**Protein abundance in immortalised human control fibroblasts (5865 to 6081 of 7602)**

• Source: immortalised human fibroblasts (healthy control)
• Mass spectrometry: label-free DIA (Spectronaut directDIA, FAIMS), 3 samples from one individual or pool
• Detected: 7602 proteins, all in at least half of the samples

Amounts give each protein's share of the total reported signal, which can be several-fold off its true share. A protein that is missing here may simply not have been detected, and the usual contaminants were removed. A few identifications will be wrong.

PRR3 [P79522]: 4.9 ppm; GCLC [P48506]: 4.9 ppm; CDC42EP4 [Q9H3Q1]: 4.9 ppm; MREG [Q8N565]: 4.9 ppm; RNF26 [Q9BY78]: 4.9 ppm; SNX24 [Q9Y343]: 4.9 ppm; CDKN2C [P42773]: 4.9 ppm; GSTT1 [P30711]: 4.9 ppm; SLC35D1 [Q9NTN3]: 4.9 ppm; BORCS5 [Q969J3]: 4.9 ppm; NR2F6 [P10588]: 4.9 ppm; HAUS2 [Q9NVX0]: 4.9 ppm; PPP4R3B [Q5MIZ7]: 4.9 ppm; BLTP2 [Q14667]: 4.9 ppm; MTMR14 [Q8NCE2]: 4.9 ppm; DEDD [O75618]: 4.9 ppm.
SNX16 [P57768]: 4.8 ppm; DOP1A [Q5JWR5]: 4.8 ppm; LRRN4CL [Q8ND94]: 4.8 ppm; TRIM65 [Q6PJ69]: 4.8 ppm; SCAI [Q8N9R8]: 4.8 ppm; BABAM1 [Q9NWV8]: 4.8 ppm; BRIP1 [Q9BX63]: 4.8 ppm; SEMA5A [Q13591]: 4.8 ppm; ZNF574 [Q6ZN55]: 4.8 ppm; KLHL22 [Q53GT1]: 4.8 ppm; ADM [P35318]: 4.8 ppm; MITF [O75030]: 4.8 ppm; SLC9A7 [Q96T83]: 4.8 ppm; MGA [Q8IWI9]: 4.8 ppm; FBXL18 [Q96ME1]: 4.8 ppm; ATG101 [Q9BSB4]: 4.8 ppm.
SYNPO [Q8N3V7]: 4.8 ppm; ATF7 [P17544]: 4.8 ppm; ZNF318 [Q5VUA4]: 4.8 ppm; SYNJ2 [O15056]: 4.8 ppm; TMSB10 [P63313]: 4.8 ppm; NFKBIB [Q15653]: 4.8 ppm; TSC22D4 [Q9Y3Q8]: 4.8 ppm; TJAP1 [Q5JTD0]: 4.8 ppm; CACNB3 [P54284]: 4.8 ppm; SGO1 [Q5FBB7]: 4.8 ppm; DHX40 [Q8IX18]: 4.8 ppm; GORAB [Q5T7V8]: 4.8 ppm; GZF1 [Q9H116]: 4.8 ppm; ZZEF1 [O43149]: 4.8 ppm; SPTLC3 [Q9NUV7]: 4.8 ppm; DUSP23 [Q9BVJ7]: 4.8 ppm.
FPGS [Q05932]: 4.8 ppm; CYP2A6/CYP2A13 [P11509]: 4.8 ppm; B3GALNT2 [Q8NCR0]: 4.8 ppm; MCOLN1 [Q9GZU1]: 4.8 ppm; RNF113A [O15541]: 4.7 ppm; TFDP1 [Q14186]: 4.7 ppm; BCAR3 [O75815]: 4.7 ppm; PLS1 [Q14651]: 4.7 ppm; FIGNL1 [Q6PIW4]: 4.7 ppm; COG3 [Q96JB2]: 4.7 ppm; NFKBIE [O00221]: 4.7 ppm; PRSS12 [P56730]: 4.7 ppm; FGFR1OP2 [Q9NVK5]: 4.7 ppm; CHPF [Q8IZ52]: 4.7 ppm; GGA3 [Q9NZ52]: 4.7 ppm; FAM118B [Q9BPY3]: 4.7 ppm.
MTRF1 [O75570]: 4.7 ppm; TMEM9B [Q9NQ34]: 4.7 ppm; SLC25A28 [Q96A46]: 4.7 ppm; BSDC1 [Q9NW68]: 4.7 ppm; RANBP10 [Q6VN20]: 4.7 ppm; SDSL [Q96GA7]: 4.7 ppm; TENM2 [Q9NT68]: 4.7 ppm; CCDC14 [Q49A88]: 4.7 ppm; TMEM128 [Q5BJH2]: 4.7 ppm; AMZ2 [Q86W34]: 4.7 ppm; IL17RA [Q96F46]: 4.7 ppm; STARD13 [Q9Y3M8]: 4.7 ppm; PAAT [Q9H8K7]: 4.7 ppm; LATS1 [O95835]: 4.7 ppm; GABPB1 [Q06547]: 4.7 ppm; PAGR1 [Q9BTK6]: 4.7 ppm.
NPAT [Q14207]: 4.7 ppm; ZZZ3 [Q8IYH5]: 4.7 ppm; RPUSD3 [Q6P087]: 4.7 ppm; BRD9 [Q9H8M2]: 4.7 ppm; TMEM222 [Q9H0R3]: 4.7 ppm; BLZF1 [Q9H2G9]: 4.7 ppm; CDK11A [Q9UQ88]: 4.6 ppm; NFIL3 [Q16649]: 4.6 ppm; AKTIP [Q9H8T0]: 4.6 ppm; PTPRE [P23469]: 4.6 ppm; ENTPD6 [O75354]: 4.6 ppm; ZFYVE27 [Q5T4F4]: 4.6 ppm; NPRL3 [Q12980]: 4.6 ppm; AGO3 [Q9H9G7]: 4.6 ppm; CIAO3 [Q9H6Q4]: 4.6 ppm; SEMA3A [Q14563]: 4.6 ppm.
HPS3 [Q969F9]: 4.6 ppm; SNAPC1 [Q16533]: 4.6 ppm; POMT1 [Q9Y6A1]: 4.6 ppm; BIN3 [Q9NQY0]: 4.6 ppm; NBR1 [Q14596]: 4.6 ppm; LZTFL1 [Q9NQ48]: 4.6 ppm; TMEM120A [Q9BXJ8]: 4.6 ppm; ARHGAP31 [Q2M1Z3]: 4.6 ppm; MTM1 [Q13496]: 4.6 ppm; FICD [Q9BVA6]: 4.6 ppm; ZFTRAF1 [P0DTL6]: 4.6 ppm; ARMC9 [Q7Z3E5]: 4.6 ppm; CFAP298 [P57076]: 4.6 ppm; ADAMTSL1 [Q8N6G6]: 4.6 ppm; NHEJ1 [Q9H9Q4]: 4.6 ppm; SLC26A2 [P50443]: 4.6 ppm.
MIF4GD [A9UHW6]: 4.6 ppm; CCM2 [Q9BSQ5]: 4.6 ppm; OTUD7B [Q6GQQ9]: 4.6 ppm; PRDM2 [Q13029]: 4.6 ppm; CARNMT1 [Q8N4J0]: 4.6 ppm; CLEC16A [Q2KHT3]: 4.6 ppm; PHKA2 [P46019]: 4.6 ppm; TMEM248 [Q9NWD8]: 4.6 ppm; DIP2A [Q14689]: 4.6 ppm; NAPRT [Q6XQN6]: 4.6 ppm; PHF12 [Q96QT6]: 4.6 ppm; CTU1 [Q7Z7A3]: 4.6 ppm; CDC6 [Q99741]: 4.6 ppm; DOCK9 [Q9BZ29]: 4.5 ppm; KIF3A [Q9Y496]: 4.5 ppm; PDK2 [Q15119]: 4.5 ppm.
SMYD5 [Q6GMV2]: 4.5 ppm; THBS2 [P35442]: 4.5 ppm; DICER1 [Q9UPY3]: 4.5 ppm; CALCOCO1 [Q9P1Z2]: 4.5 ppm; KIF3B [O15066]: 4.5 ppm; ESPL1 [Q14674]: 4.5 ppm; RUSC1 [Q9BVN2]: 4.5 ppm; C17orf75 [Q9HAS0]: 4.5 ppm; LETMD1 [Q6P1Q0]: 4.5 ppm; TTC38 [Q5R3I4]: 4.5 ppm; ANKRD40 [Q6AI12]: 4.5 ppm; ACD [Q96AP0]: 4.5 ppm; CLASRP [Q8N2M8]: 4.5 ppm; NOTCH1 [P46531]: 4.5 ppm; NRBF2 [Q96F24]: 4.5 ppm; CAND2 [O75155]: 4.5 ppm.
RPP25 [Q9BUL9]: 4.5 ppm; DDX60L [Q5H9U9]: 4.5 ppm; SBF2 [Q86WG5]: 4.5 ppm; NDEL1 [Q9GZM8]: 4.5 ppm; POLR3K [Q9Y2Y1]: 4.5 ppm; PUS7L [Q9H0K6]: 4.5 ppm; BAG1 [Q99933]: 4.5 ppm; SMAP1 [Q8IYB5]: 4.5 ppm; ANAPC13 [Q9BS18]: 4.5 ppm; KIFAP3 [Q92845]: 4.4 ppm; SLC25A52/SLC25A51 [Q3SY17]: 4.4 ppm; RNF121 [Q9H920]: 4.4 ppm; FANCA [O15360]: 4.4 ppm; PHF8 [Q9UPP1]: 4.4 ppm; APBB1 [O00213]: 4.4 ppm; EPM2AIP1 [Q7L775]: 4.4 ppm.
SMIM7 [Q9BQ49]: 4.4 ppm; AGAP3 [Q96P47]: 4.4 ppm; TMEM39B [Q9GZU3]: 4.4 ppm; MSRB2 [Q9Y3D2]: 4.4 ppm; CHCHD6 [Q9BRQ6]: 4.4 ppm; IFNGR1 [P15260]: 4.4 ppm; DAB2IP [Q5VWQ8]: 4.4 ppm; FAAP100 [Q0VG06]: 4.4 ppm; PLXNA3 [P51805]: 4.4 ppm; FAM76B [Q5HYJ3]: 4.4 ppm; VPS37B [Q9H9H4]: 4.4 ppm; STEAP2 [Q8NFT2]: 4.4 ppm; MIGA2 [Q7L4E1]: 4.4 ppm; BLOC1S3 [Q6QNY0]: 4.4 ppm; FIRRM [Q9NSG2]: 4.4 ppm; BAIAP2L1 [Q9UHR4]: 4.4 ppm.
MIS12 [Q9H081]: 4.4 ppm; PRKAG2 [Q9UGJ0]: 4.4 ppm; UBE2L6 [O14933]: 4.4 ppm; PCIF1 [Q9H4Z3]: 4.4 ppm; MTRES1 [Q9P0P8]: 4.4 ppm; ZDHHC14 [Q8IZN3]: 4.4 ppm; ELF2 [Q15723]: 4.4 ppm; KLF5 [Q13887]: 4.3 ppm; BECN1 [Q14457]: 4.3 ppm; TAF3 [Q5VWG9]: 4.3 ppm; ACTR6 [Q9GZN1]: 4.3 ppm; TPST2 [O60704]: 4.3 ppm; MAP3K6 [O95382]: 4.3 ppm; RFX2 [P48378]: 4.3 ppm; DNASE1L1 [P49184]: 4.3 ppm; HIP1R [O75146]: 4.3 ppm.
KDM6A [O15550]: 4.3 ppm; ANKRD50 [Q9ULJ7]: 4.3 ppm; KCTD18 [Q6PI47]: 4.3 ppm; DAAM1 [Q9Y4D1]: 4.3 ppm; ABRAXAS1 [Q6UWZ7]: 4.3 ppm; PARS2 [Q7L3T8]: 4.3 ppm; TPRN [Q4KMQ1]: 4.3 ppm; ZNRF2 [Q8NHG8]: 4.3 ppm; TRAPPC13 [A5PLN9]: 4.3 ppm; RMI2 [Q96E14]: 4.3 ppm; MOB3A [Q96BX8]: 4.3 ppm; RHBDD2 [Q6NTF9]: 4.3 ppm; RNF123 [Q5XPI4]: 4.3 ppm; TGIF1/TGIF2 [Q15583]: 4.3 ppm; ADAM15 [Q13444]: 4.3 ppm; ARHGAP23 [Q9P227]: 4.3 ppm.
SLC39A7 [Q92504]: 4.3 ppm; FCHSD1 [Q86WN1]: 4.3 ppm; ELP4 [Q96EB1]: 4.3 ppm; ARHGEF28 [Q8N1W1]: 4.3 ppm; PLCB1 [Q9NQ66]: 4.3 ppm; CLNS1A [P54105]: 4.3 ppm; PRKG1 [Q13976]: 4.3 ppm; SGMS2 [Q8NHU3]: 4.3 ppm; DONSON [Q9NYP3]: 4.3 ppm.